**TG 14:0_18:2_20:4**

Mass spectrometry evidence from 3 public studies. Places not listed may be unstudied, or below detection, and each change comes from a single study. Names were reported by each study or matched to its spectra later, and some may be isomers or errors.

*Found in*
- A375 cells (Homo sapiens)	1 study
- retina (Mus musculus)	1 study
- pancreatic tumor cancer cells (Mus musculus)	1 study